# 3-Hydroxy-2-methylpyridine sulfate

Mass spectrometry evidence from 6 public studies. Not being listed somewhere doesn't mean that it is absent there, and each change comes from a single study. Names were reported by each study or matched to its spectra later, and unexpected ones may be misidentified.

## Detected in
- blood plasma (Homo sapiens); 2 studies
- cecum (Mus musculus with Escherichia coli); 1 study
- colon mucosa (Mus musculus); 1 study
- proximal small intestine contents (Mus musculus); 1 study
- mid small intestine contents (Mus musculus); 1 study
- distal small intestine contents (Mus musculus); 1 study
- blood plasma (Rattus norvegicus); 1 study

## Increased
- amoxicillin vs vehicle, in luminal contents of the cecum of C57BL/6 mice: 3x (n=6)
- amoxicillin vs vehicle, in luminal contents of the distal small intestine of C57BL/6 mice: 3.5x (n=6)